== Zymomonas mobilis ZM4 proteome in minimal versus rich glucose medium during anaerobic growth ==

Zymomonas mobilis ZM4 was grown without oxygen in bioreactors on either a minimal medium or a rich medium. The minimal medium provides glucose, salts, ammonium as the only nitrogen source and pantothenate. The rich medium also contains yeast extract, which supplies amino acids, vitamins and other nutrients. Cells were sampled in active growth, with half the glucose remaining.

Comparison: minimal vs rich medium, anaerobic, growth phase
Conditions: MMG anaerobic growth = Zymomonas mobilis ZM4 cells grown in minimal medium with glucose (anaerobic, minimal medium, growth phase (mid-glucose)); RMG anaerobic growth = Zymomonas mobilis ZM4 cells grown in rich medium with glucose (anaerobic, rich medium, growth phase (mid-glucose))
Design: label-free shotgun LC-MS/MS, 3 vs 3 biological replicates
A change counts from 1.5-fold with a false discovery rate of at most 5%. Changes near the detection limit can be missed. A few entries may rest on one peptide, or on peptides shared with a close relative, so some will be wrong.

Of 1410 proteins tested, 170 were higher and 51 lower in “MMG anaerobic growth” than in “RMG anaerobic growth”.

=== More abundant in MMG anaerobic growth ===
Id	Description	Fold
ZMO0560	Aminotransferase class I and II	74×
ZMO0001	TonB-dependent receptor plug	29×
ZMO1265	Metal-binding protein	24×
ZMO1261	Extracellular solute-binding protein family 3	17×
ZMO0188	TonB-dependent siderophore receptor	16×
ZMO0002	Aminotransferase class I and II	15×
ZMO1522	TonB-dependent receptor	8.4×
ZMO0361	Transporter	8.1×
ZMO1593	Peptidase M61 domain protein	7.4×
ZMO1264	Mandelate racemase/muconate lactonizing protein	6.8×
ZMO0992	Peptidase S10 serine carboxypeptidase	6.3×
ZMO1475	TonB-dependent receptor plug	6×
thiC	Phosphomethylpyrimidine synthase	5.8×
ZMO0912	DUF885 domain-containing protein	5.4×
ZMO0128	TonB-dependent receptor	4.6×
ZMO0223	Putative auto-transporter adhesin head GIN domain-containing protein	4.5×
ZMO1291	Peptidase S10 serine carboxypeptidase	4.2×
ZMO1842	FAD:protein FMN transferase	4.1×
ZMO0145	Peptidase M28	3.9×
phoC	Acid phosphatase	3.9×
ZMO0492	Nitrogen regulatory protein P-II	3.9×
ZMO0044	Sel1 domain protein repeat-containing protein	3.7×
ZMO1685	D-3-phosphoglycerate dehydrogenase	3.7×
ZMOp33x022		3.6×
ZMO1117	Glutamate synthase [NADPH] large chain	3.5×
ZMO1116	Glutamate synthase, small subunit	3.4×
ZMO0657	Arginine/ornithine succinyltransferase subunit	3.4×
ZMO0578	Sodium:dicarboxylate symporter	3.3×
ZMO1373	Uncharacterized protein	3.2×
ZMO0309	Uncharacterized oxidoreductase YghA	3.1×
ZMO1684	phosphoserine transaminase	3.1×
ZMO0889	Aldose 1-epimerase	2.9×
ZMO0325	Beta-barrel assembly complex subunit BamF	2.9×
ZMO1497	Amino acid permease-associated region	2.8×
ZMO1541	Ferrous iron transport protein B	2.8×
ZMO1140	Acetolactate synthase small subunit	2.7×
ZMOp36x027		2.7×
ZMO1521	Uncharacterized protein	2.7×
ZMOp39x018		2.7×
ZMO0127	S1/P1 nuclease	2.6×
ZMO1919	Thiol-disulfide isomerase	2.6×
ZMO0794	Prolyl oligopeptidase	2.6×
ZMO1628	PepSY-associated TM helix domain protein	2.4×
ZMO1462	Thiamine pyrimidine synthase	2.4×
ZMO1008	FAD linked oxidase domain protein	2.4×
ZMO0614	Flagellar basal body rod protein FlgB	2.4×
ZMO0543	Aconitate hydratase A	2.3×
ZMO0915	P-type Cu(+) transporter	2.3×
ZMO1388	Glutathione hydrolase proenzyme	2.3×
ZMO0744	Transporter	2.3×
ZMO1389	Cytochrome c biogenesis protein transmembrane region	2.3×
ZMOp39x031		2.3×
ZMO0043	Nucleoside triphosphate pyrophosphatase	2.2×
ZMO0610	Flagellar basal-body rod protein FlgF	2.2×
ZMO0544	Isocitrate dehydrogenase [NADP]	2.2×
ZMO0925	Cold-shock DNA-binding domain protein	2.2×
ZMO0087	Uncharacterized protein	2.2×
ZMO0629	Flagellin	2.2×
ZMO1728	Uncharacterized protein	2.2×
ZMO1540	FeoA family protein	2.2×
ZMO1000		2.2×
ZMO1460	3-mercaptopyruvate sulfurtransferase	2.1×
ZMO1344	Aldo/keto reductase	2.1×
ZMO1272	Succinylglutamic semialdehyde dehydrogenase	2.1×
ZMO0003		2.1×
ZMO0609	Flagellar basal-body rod protein FlgG	2×
ZMO2025	Biopolymer transport protein ExbD/TolR	2×
ZMOp33x021		2×
ZMO1167	Peptidase S15	2×
ZMO0603	Flagellar motor protein MotA	2×
ZMOp32x025		2×
ZMOp36x025		2×
ZMO1422	Peptidase M16 domain protein	2×
folD	Bifunctional protein FolD	2×
ZMO1441	FAD dependent oxidoreductase	1.9×
ZMO1715	Biopolymer transport protein ExbD/TolR	1.9×
ZMO1458	Uncharacterized protein	1.9×
ZMO0606	Flagellar protein FlgJ N-terminal domain-containing protein	1.9×
ZMO0131	Metallophosphoesterase	1.9×
ZMO1527	Acriflavin resistance protein	1.9×
ZMO1466	Alpha/beta hydrolase fold protein	1.9×
ZMO0493	Glutamine synthetase	1.9×
ZMO0892	Helicase c2	1.9×
ybeY	Endoribonuclease YbeY	1.9×
ZMO1563	Salt-induced outer membrane protein	1.9×
ZMO0613	Flagellar basal-body rod protein FlgC	1.9×
ZMO0072	NHL repeat-containing protein	1.9×
ZMO1717	TonB family protein	1.8×
ZMO1216	histidine kinase	1.8×
cysH	Phosphoadenosine 5'-phosphosulfate reductase	1.8×
flgH	Flagellar L-ring protein	1.8×
ZMO0073	CBS domain containing protein	1.8×
ZMO1528	Acriflavin resistance protein	1.8×
ZMO0632		1.8×
ZMO1423	Peptidase M16 domain protein	1.8×
ZMO0635	Flagellar motor switch protein FliG	1.8×
ZMO0642	Flagellar protein FliL	1.8×
flgI	Flagellar P-ring protein	1.7×
ZMO1009	SapC family protein	1.7×
ZMO0655	adenosine deaminase	1.7×
ZMO0612	Basal-body rod modification protein FlgD	1.7×
adhA	Alcohol dehydrogenase 1	1.7×
ZMO1305	BMFP domain-containing protein YqiC	1.7×
ZMO0038		1.7×
ZMO0651	Flagellar hook-associated protein 2	1.7×
ZMO0602	OmpA/MotB domain protein	1.7×
ZMO0350	ParB-like nuclease	1.7×
ZMO1525	RND efflux system, outer membrane lipoprotein, NodT family	1.6×
ZMO1966	DUF4062 domain-containing protein	1.6×
ZMO0490	Oligopeptidase B	1.6×
ZMOp36x038		1.6×
ZMO1139	Acetolactate synthase	1.6×
ZMO1967	beta-lactamase	1.6×
ZMO0115	Probable branched-chain-amino-acid aminotransferase	1.6×
ZMO1773	Aldo/keto reductase	1.6×
ZMO0189	L-serine dehydratase	1.6×
ZMO1913		1.6×
ZMO0976	Mutant aldo/keto reductase	1.6×
ZMO1529	Efflux transporter, RND family, MFP subunit	1.6×
ZMO0937	Aromatic-amino-acid transaminase	1.6×
hemH	Ferrochelatase	1.6×
cysG	Siroheme synthase	1.6×
ZMO0637	Flagellum-specific ATP synthase	1.6×
ZMO1387	Two component transcriptional regulator, winged helix family	1.6×
mutM	Formamidopyrimidine-DNA glycosylase	1.6×
ZMOp32x028		1.6×
ZMO0979	TonB-dependent receptor	1.6×
ZMO0774	Transcriptional regulator, LysR family	1.6×
ZMO0634	Flagellar M-ring protein FliF	1.6×
ZMO1203		1.6×
ZMO1748	Transcriptional regulator, ArsR family	1.6×
ZMO1780	Antibiotic biosynthesis monooxygenase	1.6×
ZMO1604	Phosphodiesterase I	1.5×
ZMO1312	Parvulin-like PPIase	1.5×
ZMO1883	D-isomer specific 2-hydroxyacid dehydrogenase NAD-binding protein	1.5×
fhs	Formate--tetrahydrofolate ligase	1.5×
ZMO0847	Carbohydrate-selective porin OprB	1.5×
cysD	Sulfate adenylyltransferase subunit 2	1.5×

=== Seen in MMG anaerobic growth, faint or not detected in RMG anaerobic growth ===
Gene or accession	Name	Replicates detected
ZMO1298	TonB-dependent receptor plug	3/3
ZMO1260	TonB-dependent receptor	3/3
ZMO1816	Nif-specific regulatory protein	3/3
ZMO1815	TonB-dependent siderophore receptor	3/3
ZMO1986	TonB-dependent receptor plug	3/3
ZMO1822	TonB-dependent siderophore receptor	3/3
ZMO0064	Carbohydrate-selective porin OprB	3/3
nifH	Nitrogenase iron protein	3/3
ZMO1848	Periplasmic binding protein	3/3
ZMO0902	TonB-dependent receptor	3/3
ZMO0562	Aminotransferase class I and II	3/3
ZMO1851	Flavodoxin	3/3
ZMO0346	Ammonium transporter	3/3
ssuB	Aliphatic sulfonates import ATP-binding protein SsuB	3/3
ZMO1631	TonB-dependent siderophore receptor	3/3
ZMO0674	Cupin domain-containing protein	3/3
ZMO1377	OmpL-like beta-barrel porin-2	3/3
ZMOp33x002		3/3
ZMOp39x007		3/3
ZMO1860	VIT family protein	3/3
ZMO1849	Alginate export domain-containing protein	3/3
ZMO0213	Outer membrane autotransporter barrel domain protein	3/3
ZMO1549	BolA family protein	3/3
uvrC	UvrABC system protein C	3/3
ZMOp36x029		3/3
ZMO1470	Transglycosylase domain protein	3/3
ZMO0711	ATPase involved in DNA replication initiation	3/3
ZMO1425	Thiamine monophosphate synthase	3/3
ZMO0230	ABC transporter related protein	3/3
ZMOp39x015		3/3
ZMO0978	Periplasmic binding protein	3/3
ZMO0877	Uncharacterized protein	3/3

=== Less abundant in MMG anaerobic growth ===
Gene	Protein name	Fold
ZMO1207	Nitrilase/cyanide hydratase and apolipoprotein N-acyltransferase	16×
hrcA	Heat-inducible transcription repressor HrcA	2.4×
hcp	Hydroxylamine reductase	2.3×
ZMO0371	Aspartate racemase	2.3×
ZMO1969	Sel1 domain protein repeat-containing protein	2.3×
ZMO0265	Uncharacterized protein	2.2×
tilS	tRNA(Ile)-lysidine synthase	2.1×
ZMO1336	Transcriptional regulator, LysR family	2×
ZMO0894	NERD domain protein	2×
ZMO1399	Fatty acid hydroxylase	2×
ZMO1681	Uncharacterized transporter ZMO1681	1.9×
ZMO1060	Superoxide dismutase	1.9×
ZMO0989	Heat shock protein Hsp20	1.9×
ZMO0866	Cation diffusion facilitator family transporter	1.9×
ZMO1619	GatB/YqeY domain-containing protein	1.8×
rpsQ	Small ribosomal subunit protein uS17	1.8×
ZMO1410	Bacterioferritin	1.8×
ZMO0022	Cysteine-rich domain-containing protein	1.8×
ZMO0945	Aldose 1-epimerase	1.8×
ZMO1400	N-acetyltransferase domain-containing protein	1.7×
ZMO1682	Aminotransferase	1.7×
ZMO0258	histidine kinase	1.7×
ZMO1417	DEAD/DEAH box helicase domain protein	1.7×
ZMO1287	Glycosyl transferase group 1	1.7×
tsaD	tRNA N6-adenosine threonylcarbamoyltransferase	1.7×
ZMO0555	YlxR domain-containing protein	1.7×
ZMO0220	Ferredoxin	1.7×
ZMO0021	4Fe-4S ferredoxin-type domain-containing protein	1.7×
ZMO1508		1.7×
ZMO1107	Transcriptional regulator, AsnC family	1.7×
ZMO0571	Binding-protein-dependent transport systems inner membrane component	1.6×
ZMO0125	Cys-tRNA(Pro)/Cys-tRNA(Cys) deacylase	1.6×
ZMO0242	H+transporting two-sector ATPase delta/epsilon subunit	1.6×
ZMO1622		1.6×
trmB	tRNA (guanine-N(7)-)-methyltransferase	1.6×
ZMO0671		1.6×
leuC	3-isopropylmalate dehydratase large subunit	1.6×
ZMO1026	Uncharacterized protein	1.6×
ZMO1307	Fumarate hydratase class I	1.6×
ZMO1794	TIGR02300 family protein	1.6×
ZMO0342	Aminotransferase	1.6×
ZMO1100	Nucleotidyl transferase	1.6×
ZMO0804		1.5×
rplW	Large ribosomal subunit protein uL23	1.5×
ZMO1548	Squalene-hopene cyclase	1.5×
ZMO0020	LUD domain-containing protein	1.5×
tuf	Elongation factor Tu	1.5×
atpA	ATP synthase subunit alpha	1.5×
ZMO0318	Short-chain dehydrogenase/reductase SDR	1.5×
hisC	Histidinol-phosphate aminotransferase	1.5×
ZMO1887	Isochorismatase hydrolase	1.5×

Many TonB-dependent outer-membrane receptors, solute-binding proteins and transporters are raised in minimal medium, as are glutamate synthase, the nitrogen regulatory protein P-II and D-3-phosphoglycerate dehydrogenase. Together these point to increased nutrient scavenging and nitrogen and amino acid assimilation. The nitrogenase iron protein, a Nif-specific regulatory protein and an ammonium transporter were detected only in minimal medium.